**Whole-cell proteome of the human PC-3 lung adenocarcinoma cell line (rows 1–276 of 2761)**

This PC-3 is a human lung adenocarcinoma cell line, not the better-known prostate cancer line of the same name. Whole-cell protein extracts were digested, fractionated and analysed by label-free LC-MS/MS, and proteins were ranked by the number of spectra matched to them.

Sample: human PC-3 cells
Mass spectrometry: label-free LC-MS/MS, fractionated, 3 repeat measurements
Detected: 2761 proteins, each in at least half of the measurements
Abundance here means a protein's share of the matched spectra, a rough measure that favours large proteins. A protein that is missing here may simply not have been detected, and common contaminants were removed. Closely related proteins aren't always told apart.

AHNAK (Neuroblast differentiation-associated protein AHNAK) [Q09666]: 20000 ppm; PLEC (Plectin) [Q15149]: 13000 ppm; ACTB (Actin, cytoplasmic 1) [P60709]: 11000 ppm; FASN (Fatty acid synthase) [P49327]: 10000 ppm; FLNB (Filamin-B) [O75369]: 8200 ppm; SPTAN1 (Spectrin alpha chain, non-erythrocytic 1) [Q13813]: 7500 ppm; ANXA2 (Annexin A2) [P07355]: 7300 ppm; MYH9 (Myosin-9) [P35579]: 6900 ppm; DYNC1H1 (Cytoplasmic dynein 1 heavy chain 1) [Q14204]: 6800 ppm; HSP90AB1 (Heat shock protein HSP 90-beta) [P08238]: 6700 ppm; PKM (Pyruvate kinase PKM) [P14618]: 6700 ppm; ACTN4 (Alpha-actinin-4) [O43707]: 6600 ppm; FLNA (Filamin-A) [P21333]: 6400 ppm; HSP90B1 (Endoplasmin) [P14625]: 6300 ppm; HSPA8 (Heat shock cognate 71 kDa protein) [P11142]: 6200 ppm; KRT8 (Keratin, type II cytoskeletal 8) [P05787]: 5600 ppm; HSPD1 (60 kDa heat shock protein, mitochondrial) [P10809]: 5400 ppm; SPTBN1 (Spectrin beta chain, non-erythrocytic 1) [Q01082]: 5200 ppm; IQGAP1 (Ras GTPase-activating-like protein IQGAP1) [P46940]: 5100 ppm; GAPDH (Glyceraldehyde-3-phosphate dehydrogenase) [P04406]: 4700 ppm; EEF1A1 (Elongation factor 1-alpha 1) [P68104]: 4600 ppm.
KRT19 (Keratin, type I cytoskeletal 19) [P08727]: 4600 ppm; EEF2 (Elongation factor 2) [P13639]: 4500 ppm; HSPA5 (Endoplasmic reticulum chaperone BiP) [P11021]: 4500 ppm; MYH14 (Myosin-14) [Q7Z406]: 4200 ppm; CLTC (Clathrin heavy chain 1) [Q00610]: 4200 ppm; PRKDC (DNA-dependent protein kinase catalytic subunit) [P78527]: 3900 ppm; TUBA1B (Tubulin alpha-1B chain) [P68363]: 3800 ppm; P4HB (Protein disulfide-isomerase) [P07237]: 3600 ppm; MYOF (Myoferlin) [Q9NZM1]: 3500 ppm; TKT (Transketolase) [P29401]: 3500 ppm; KRT18 (Keratin, type I cytoskeletal 18) [P05783]: 3300 ppm; DSP (Desmoplakin) [P15924]: 3300 ppm; LRPPRC (Leucine-rich PPR motif-containing protein, mitochondrial) [P42704]: 3200 ppm; HSPA1A (Heat shock 70 kDa protein 1A) [P0DMV8]: 3200 ppm; LDHA (L-lactate dehydrogenase A chain) [P00338]: 3100 ppm; TUBB (Tubulin beta chain) [P07437]: 3100 ppm; RRBP1 (Ribosome-binding protein 1) [Q9P2E9]: 3100 ppm; ENO1 (Alpha-enolase) [P06733]: 3000 ppm; HNRNPM (Heterogeneous nuclear ribonucleoprotein M) [P52272]: 2900 ppm; HSP90AA1 (Heat shock protein HSP 90-alpha) [P07900]: 2900 ppm; EZR (Ezrin) [P15311]: 2900 ppm.
TRIM28 (Transcription intermediary factor 1-beta) [Q13263]: 2800 ppm; ACLY (ATP-citrate synthase) [P53396]: 2700 ppm; EPRS1 (Bifunctional glutamate/proline--tRNA ligase) [P07814]: 2700 ppm; EPPK1 (Epiplakin) [P58107]: 2700 ppm; RPN1 (Dolichyl-diphosphooligosaccharide--protein glycosyltransferase subunit 1) [P04843]: 2600 ppm; ALDOA (Fructose-bisphosphate aldolase A) [P04075]: 2600 ppm; ATP1A1 (Sodium/potassium-transporting ATPase subunit alpha-1) [P05023]: 2600 ppm; CANX (Calnexin) [P27824]: 2600 ppm; AARS1 (Alanine--tRNA ligase, cytoplasmic) [P49588]: 2500 ppm; HNRNPK (Heterogeneous nuclear ribonucleoprotein K) [P61978]: 2500 ppm; VCP (Transitional endoplasmic reticulum ATPase) [P55072]: 2500 ppm; VCL (Vinculin) [P18206]: 2500 ppm; GCN1 (Stalled ribosome sensor GCN1) [Q92616]: 2400 ppm; MYH10 (Myosin-10) [P35580]: 2400 ppm; GANAB (Neutral alpha-glucosidase AB) [Q14697]: 2400 ppm; HSPA9 (Stress-70 protein, mitochondrial) [P38646]: 2400 ppm; EIF4G1 (Eukaryotic translation initiation factor 4 gamma 1) [Q04637]: 2400 ppm; ATP5F1B (ATP synthase F(1) complex subunit beta, mitochondrial) [P06576]: 2400 ppm; G6PD (Glucose-6-phosphate 1-dehydrogenase) [P11413]: 2400 ppm; NCL (Nucleolin) [P19338]: 2300 ppm; CSE1L (Exportin-2) [P55060]: 2300 ppm.
HNRNPA2B1 (Heterogeneous nuclear ribonucleoproteins A2/B1) [P22626]: 2300 ppm; CAD (Multifunctional protein CAD) [P27708]: 2300 ppm; DHX9 (ATP-dependent RNA helicase A) [Q08211]: 2300 ppm; PDIA3 (Protein disulfide-isomerase A3) [P30101]: 2300 ppm; TLN1 (Talin-1) [Q9Y490]: 2200 ppm; HYOU1 (Hypoxia up-regulated protein 1) [Q9Y4L1]: 2200 ppm; GSTP1 (Glutathione S-transferase P) [P09211]: 2200 ppm; SYNE2 (Nesprin-2) [Q8WXH0]: 2200 ppm; LDHB (L-lactate dehydrogenase B chain) [P07195]: 2100 ppm; HADHA (Trifunctional enzyme subunit alpha, mitochondrial) [P40939]: 2100 ppm; NUMA1 (Nuclear mitotic apparatus protein 1) [Q14980]: 2100 ppm; CALR (Calreticulin) [P27797]: 2100 ppm; UBA1 (Ubiquitin-like modifier-activating enzyme 1) [P22314]: 2000 ppm; TFRC (Transferrin receptor protein 1) [P02786]: 2000 ppm; PLS3 (Plastin-3) [P13797]: 2000 ppm; UTRN (Utrophin) [P46939]: 2000 ppm; PRDX6 (Peroxiredoxin-6) [P30041]: 1900 ppm; TNKS1BP1 (182 kDa tankyrase-1-binding protein) [Q9C0C2]: 1900 ppm; GARS1 (Glycine--tRNA ligase) [P41250]: 1900 ppm; COPB2 (Coatomer subunit beta') [P35606]: 1900 ppm; PDIA4 (Protein disulfide-isomerase A4) [P13667]: 1900 ppm.
GOLGB1 (Golgin subfamily B member 1) [Q14789]: 1900 ppm; SNRNP200 (U5 small nuclear ribonucleoprotein 200 kDa helicase) [O75643]: 1900 ppm; SPTBN2 (Spectrin beta chain, non-erythrocytic 2) [O15020]: 1900 ppm; PPL (Periplakin) [O60437]: 1900 ppm; ACACA (Acetyl-CoA carboxylase 1) [Q13085]: 1900 ppm; CCT5 (T-complex protein 1 subunit epsilon) [P48643]: 1900 ppm; RPN2 (Dolichyl-diphosphooligosaccharide--protein glycosyltransferase subunit 2) [P04844]: 1800 ppm; YWHAE (14-3-3 protein epsilon) [P62258]: 1800 ppm; HSPA4 (Heat shock 70 kDa protein 4) [P34932]: 1800 ppm; ANXA1 (Annexin A1) [P04083]: 1800 ppm; MTHFD1 (C-1-tetrahydrofolate synthase, cytoplasmic) [P11586]: 1800 ppm; H2AX (Histone H2AX) [P16104]: 1800 ppm; SLC3A2 (Amino acid transporter heavy chain SLC3A2) [P08195]: 1800 ppm; COPA (Coatomer subunit alpha) [P53621]: 1800 ppm; HUWE1 (E3 ubiquitin-protein ligase HUWE1) [Q7Z6Z7]: 1700 ppm; HNRNPU (Heterogeneous nuclear ribonucleoprotein U) [Q00839]: 1700 ppm; SYNCRIP (Heterogeneous nuclear ribonucleoprotein Q) [O60506]: 1700 ppm; CAPN1 (Calpain-1 catalytic subunit) [P07384]: 1700 ppm; COPG1 (Coatomer subunit gamma-1) [Q9Y678]: 1700 ppm; CCT8 (T-complex protein 1 subunit theta) [P50990]: 1700 ppm; LMNA (Prelamin-A/C) [P02545]: 1700 ppm.
XPO1 (Exportin-1) [O14980]: 1600 ppm; COPB1 (Coatomer subunit beta) [P53618]: 1600 ppm; STIP1 (Stress-induced-phosphoprotein 1) [P31948]: 1600 ppm; CCT2 (T-complex protein 1 subunit beta) [P78371]: 1600 ppm; LMNB1 (Lamin-B1) [P20700]: 1600 ppm; NPEPPS (Puromycin-sensitive aminopeptidase) [P55786]: 1600 ppm; TARS1 (Threonine--tRNA ligase 1, cytoplasmic) [P26639]: 1600 ppm; IARS1 (Isoleucine--tRNA ligase, cytoplasmic) [P41252]: 1600 ppm; ATP5F1A (ATP synthase F(1) complex subunit alpha, mitochondrial) [P25705]: 1600 ppm; IGF2BP3 (Insulin-like growth factor 2 mRNA-binding protein 3) [O00425]: 1600 ppm; GFPT1 (Glutamine--fructose-6-phosphate aminotransferase [isomerizing] 1) [Q06210]: 1600 ppm; MYO1C (Unconventional myosin-Ic) [O00159]: 1500 ppm; UGP2 (UTP--glucose-1-phosphate uridylyltransferase) [Q16851]: 1500 ppm; ATP2A2 (Sarcoplasmic/endoplasmic reticulum calcium ATPase 2) [P16615]: 1500 ppm; FKBP4 (Peptidyl-prolyl cis-trans isomerase FKBP4) [Q02790]: 1500 ppm; LAMA5 (Laminin subunit alpha-5) [O15230]: 1500 ppm; ILF3 (Interleukin enhancer-binding factor 3) [Q12906]: 1500 ppm; XRCC5 (X-ray repair cross-complementing protein 5) [P13010]: 1500 ppm; CAND1 (Cullin-associated NEDD8-dissociated protein 1) [Q86VP6]: 1500 ppm; KPNB1 (Importin subunit beta-1) [Q14974]: 1400 ppm; RANBP2 (E3 SUMO-protein ligase RanBP2) [P49792]: 1400 ppm.
PRDX1 (Peroxiredoxin-1) [Q06830]: 1400 ppm; BCAP31 (B-cell receptor-associated protein 31) [P51572]: 1400 ppm; PSMD2 (26S proteasome non-ATPase regulatory subunit 2) [Q13200]: 1400 ppm; DDX3X (ATP-dependent RNA helicase DDX3X) [O00571]: 1400 ppm; LIMA1 (LIM domain and actin-binding protein 1) [Q9UHB6]: 1400 ppm; PGK1 (Phosphoglycerate kinase 1) [P00558]: 1400 ppm; H4C1 (Histone H4) [P62805]: 1400 ppm; CCT3 (T-complex protein 1 subunit gamma) [P49368]: 1400 ppm; NONO (Non-POU domain-containing octamer-binding protein) [Q15233]: 1400 ppm; TCP1 (T-complex protein 1 subunit alpha) [P17987]: 1400 ppm; CAST (Calpastatin) [P20810]: 1400 ppm; PSMD1 (26S proteasome non-ATPase regulatory subunit 1) [Q99460]: 1400 ppm; SDHA (Succinate dehydrogenase [ubiquinone] flavoprotein subunit, mitochondrial) [P31040]: 1400 ppm; MDH2 (Malate dehydrogenase, mitochondrial) [P40926]: 1400 ppm; PDIA6 (Protein disulfide-isomerase A6) [Q15084]: 1400 ppm; EIF4A1 (Eukaryotic initiation factor 4A-I) [P60842]: 1300 ppm; CCT7 (T-complex protein 1 subunit eta) [Q99832]: 1300 ppm; SND1 (Staphylococcal nuclease domain-containing protein 1) [Q7KZF4]: 1300 ppm; CCT6A (T-complex protein 1 subunit zeta) [P40227]: 1300 ppm; GPI (Glucose-6-phosphate isomerase) [P06744]: 1300 ppm; PRKCSH (Glucosidase 2 subunit beta) [P14314]: 1300 ppm.
AP2B1 (AP-2 complex subunit beta) [P63010]: 1300 ppm; RTN4 (Reticulon-4) [Q9NQC3]: 1300 ppm; ATP6V1A (V-type proton ATPase catalytic subunit A) [P38606]: 1300 ppm; YWHAZ (14-3-3 protein zeta/delta) [P63104]: 1300 ppm; XRCC6 (X-ray repair cross-complementing protein 6) [P12956]: 1300 ppm; TMPO (Lamina-associated polypeptide 2, isoform alpha) [P42166]: 1300 ppm; ACTA1 (Actin, alpha skeletal muscle) [P68133]: 1300 ppm; ATIC (Bifunctional purine biosynthesis protein ATIC) [P31939]: 1300 ppm; ASS1 (Argininosuccinate synthase) [P00966]: 1200 ppm; HNRNPC (Heterogeneous nuclear ribonucleoproteins C1/C2) [P07910]: 1200 ppm; LTA4H (Leukotriene A-4 hydrolase) [P09960]: 1200 ppm; PPP2R1A (Serine/threonine-protein phosphatase 2A 65 kDa regulatory subunit A alpha isoform) [P30153]: 1200 ppm; RARS1 (Arginine--tRNA ligase, cytoplasmic) [P54136]: 1200 ppm; EVPL (Envoplakin) [Q92817]: 1200 ppm; SLC25A5 (ADP/ATP translocase 2) [P05141]: 1200 ppm; YARS1 (Tyrosine--tRNA ligase, cytoplasmic) [P54577]: 1200 ppm; MARS1 (Methionine--tRNA ligase, cytoplasmic) [P56192]: 1200 ppm; HNRNPL (Heterogeneous nuclear ribonucleoprotein L) [P14866]: 1200 ppm; ACO2 (Aconitate hydratase, mitochondrial) [Q99798]: 1200 ppm; EEF1G (Elongation factor 1-gamma) [P26641]: 1200 ppm; RPS3 (Small ribosomal subunit protein uS3) [P23396]: 1200 ppm.
PTBP1 (Polypyrimidine tract-binding protein 1) [P26599]: 1200 ppm; PABPC1 (Polyadenylate-binding protein 1) [P11940]: 1200 ppm; GDI2 (Rab GDP dissociation inhibitor beta) [P50395]: 1100 ppm; EHD1 (EH domain-containing protein 1) [Q9H4M9]: 1100 ppm; CTNNA1 (Catenin alpha-1) [P35221]: 1100 ppm; VPS35 (Vacuolar protein sorting-associated protein 35) [Q96QK1]: 1100 ppm; KIF5B (Kinesin-1 heavy chain) [P33176]: 1100 ppm; FUBP1 (Far upstream element-binding protein 1) [Q96AE4]: 1100 ppm; MAP1B (Microtubule-associated protein 1B) [P46821]: 1100 ppm; MATR3 (Matrin-3) [P43243]: 1100 ppm; QARS1 (Glutamine--tRNA ligase) [P47897]: 1100 ppm; SFPQ (Splicing factor, proline- and glutamine-rich) [P23246]: 1100 ppm; NPM1 (Nucleophosmin) [P06748]: 1100 ppm; CCT4 (T-complex protein 1 subunit delta) [P50991]: 1100 ppm; AHCY (Adenosylhomocysteinase) [P23526]: 1100 ppm; EEA1 (Early endosome antigen 1) [Q15075]: 1100 ppm; LARS1 (Leucine--tRNA ligase, cytoplasmic) [Q9P2J5]: 1000 ppm; HDLBP (Vigilin) [Q00341]: 1000 ppm; TPR (Nucleoprotein TPR) [P12270]: 1000 ppm; MCM4 (DNA replication licensing factor MCM4) [P33991]: 1000 ppm; LONP1 (Lon protease homolog, mitochondrial) [P36776]: 1000 ppm.
PSMD3 (26S proteasome non-ATPase regulatory subunit 3) [O43242]: 1000 ppm; ATL3 (Atlastin-3) [Q6DD88]: 1000 ppm; SLC1A5 (Neutral amino acid transporter B(0)) [Q15758]: 1000 ppm; ALDH18A1 (Delta-1-pyrroline-5-carboxylate synthase) [P54886]: 1000 ppm; SLC2A3 (Solute carrier family 2, facilitated glucose transporter member 3) [P11169]: 1000 ppm; GPD2 (Glycerol-3-phosphate dehydrogenase, mitochondrial) [P43304]: 1000 ppm; SF3B3 (Splicing factor 3B subunit 3) [Q15393]: 990 ppm; ARCN1 (Coatomer subunit delta) [P48444]: 990 ppm; GMPS (GMP synthase [glutamine-hydrolyzing]) [P49915]: 990 ppm; CKAP4 (Cytoskeleton-associated protein 4) [Q07065]: 990 ppm; MCM6 (DNA replication licensing factor MCM6) [Q14566]: 990 ppm; LMO7 (LIM domain only protein 7) [Q8WWI1]: 980 ppm; DDX5 (Probable ATP-dependent RNA helicase DDX5) [P17844]: 980 ppm; TUFM (Elongation factor Tu, mitochondrial) [P49411]: 980 ppm; IMMT (MICOS complex subunit MIC60) [Q16891]: 970 ppm; PRRC2C (Protein PRRC2C) [Q9Y520]: 970 ppm; USP14 (Ubiquitin carboxyl-terminal hydrolase 14) [P54578]: 970 ppm; MCM3 (DNA replication licensing factor MCM3) [P25205]: 970 ppm; MCM2 (DNA replication licensing factor MCM2) [P49736]: 970 ppm; HK1 (Hexokinase-1) [P19367]: 970 ppm; MAP4 (Microtubule-associated protein 4) [P27816]: 960 ppm.
TAGLN2 (Transgelin-2) [P37802]: 950 ppm; SF3B1 (Splicing factor 3B subunit 1) [O75533]: 950 ppm; RPSA (Small ribosomal subunit protein uS2) [P08865]: 950 ppm; UBA52 (Ubiquitin-ribosomal protein eL40 fusion protein) [P62987]: 940 ppm; TJP1 (Tight junction protein 1) [Q07157]: 940 ppm; CTTN (Src substrate cortactin) [Q14247]: 930 ppm; CFL1 (Cofilin-1) [P23528]: 930 ppm; GTF2I (General transcription factor II-I) [P78347]: 920 ppm; KHSRP (Far upstream element-binding protein 2) [Q92945]: 920 ppm; NASP (Nuclear autoantigenic sperm protein) [P49321]: 920 ppm; PSAT1 (Phosphoserine aminotransferase) [Q9Y617]: 920 ppm; IGF2BP2 (Insulin-like growth factor 2 mRNA-binding protein 2) [Q9Y6M1]: 920 ppm; RAB1A (Ras-related protein Rab-1A) [P62820]: 920 ppm; CAP1 (Adenylyl cyclase-associated protein 1) [Q01518]: 920 ppm; PGD (6-phosphogluconate dehydrogenase, decarboxylating) [P52209]: 920 ppm; ICAM1 (Intercellular adhesion molecule 1) [P05362]: 910 ppm; TPI1 (Triosephosphate isomerase) [P60174]: 910 ppm; IDH1 (Isocitrate dehydrogenase [NADP] cytoplasmic) [O75874]: 910 ppm; ACTN1 (Alpha-actinin-1) [P12814]: 910 ppm; ACADVL (Very long-chain specific acyl-CoA dehydrogenase, mitochondrial) [P49748]: 910 ppm; RPL3 (Large ribosomal subunit protein uL3) [P39023]: 900 ppm.
WDR1 (WD repeat-containing protein 1) [O75083]: 900 ppm; ESYT1 (Extended synaptotagmin-1) [Q9BSJ8]: 890 ppm; ARF1 (ADP-ribosylation factor 1) [P84077]: 880 ppm; HCLS1 (Hematopoietic lineage cell-specific protein) [P14317]: 880 ppm; ASPH (Aspartyl/asparaginyl beta-hydroxylase) [Q12797]: 880 ppm; AGR2 (Anterior gradient protein 2 homolog) [O95994]: 870 ppm; DDB1 (DNA damage-binding protein 1) [Q16531]: 860 ppm; VDAC1 (Non-selective voltage-gated ion channel VDAC1) [P21796]: 860 ppm; NDUFS1 (NADH-ubiquinone oxidoreductase 75 kDa subunit, mitochondrial) [P28331]: 860 ppm; EEF1D (Elongation factor 1-delta) [P29692]: 860 ppm; MDH1 (Malate dehydrogenase, cytoplasmic) [P40925]: 850 ppm; JUP (Junction plakoglobin) [P14923]: 850 ppm; CALU (Calumenin) [O43852]: 850 ppm; PCBP1 (Poly(rC)-binding protein 1) [Q15365]: 850 ppm; NAP1L1 (Nucleosome assembly protein 1-like 1) [P55209]: 850 ppm; SRRM2 (Serine/arginine repetitive matrix protein 2) [Q9UQ35]: 850 ppm; LRBA (Lipopolysaccharide-responsive and beige-like anchor protein) [P50851]: 850 ppm; IGF2BP1 (Insulin-like growth factor 2 mRNA-binding protein 1) [Q9NZI8]: 840 ppm; UGGT1 (UDP-glucose:glycoprotein glucosyltransferase 1) [Q9NYU2]: 840 ppm; AP1B1 (AP-1 complex subunit beta-1) [Q10567]: 840 ppm; TRAP1 (Heat shock protein 75 kDa, mitochondrial) [Q12931]: 840 ppm.
IDH2 (Isocitrate dehydrogenase [NADP], mitochondrial) [P48735]: 840 ppm; NUP214 (Nuclear pore complex protein Nup214) [P35658]: 840 ppm; PLS1 (Plastin-1) [Q14651]: 830 ppm; CAPN2 (Calpain-2 catalytic subunit) [P17655]: 830 ppm; ANXA5 (Annexin A5) [P08758]: 830 ppm; USP9X (Ubiquitin carboxyl-terminal hydrolase 9X) [Q93008]: 820 ppm; EIF3A (Eukaryotic translation initiation factor 3 subunit A) [Q14152]: 820 ppm; EIF3L (Eukaryotic translation initiation factor 3 subunit L) [Q9Y262]: 810 ppm; EFTUD2 (116 kDa U5 small nuclear ribonucleoprotein component) [Q15029]: 810 ppm; PAK2 (Serine/threonine-protein kinase PAK 2) [Q13177]: 810 ppm; RAN (GTP-binding nuclear protein Ran) [P62826]: 810 ppm; DPYSL2 (Dihydropyrimidinase-related protein 2) [Q16555]: 800 ppm; TALDO1 (Transaldolase) [P37837]: 800 ppm; MCM7 (DNA replication licensing factor MCM7) [P33993]: 800 ppm; IARS2 (Isoleucine--tRNA ligase, mitochondrial) [Q9NSE4]: 800 ppm; UBR4 (E3 ubiquitin-protein ligase UBR4) [Q5T4S7]: 800 ppm; USP5 (Ubiquitin carboxyl-terminal hydrolase 5) [P45974]: 800 ppm; DDX39B (Spliceosome RNA helicase DDX39B) [Q13838]: 800 ppm; ESYT2 (Extended synaptotagmin-2) [A0FGR8]: 790 ppm; SET (Protein SET) [Q01105]: 790 ppm; H2BC5 (Histone H2B type 1-D) [P58876]: 790 ppm.
AP2A1 (AP-2 complex subunit alpha-1) [O95782]: 780 ppm; LPCAT1 (Lysophosphatidylcholine acyltransferase 1) [Q8NF37]: 780 ppm; PARP1 (Poly [ADP-ribose] polymerase 1) [P09874]: 780 ppm.

Epithelial keratins KRT8, KRT19 and KRT18 are present among the most abundant proteins, and fatty acid synthase and ATP-citrate synthase, both enzymes of de novo lipogenesis, rank highly. Spectrum counting favours long proteins, which helps AHNAK, plectin and dynein heavy chain reach the top.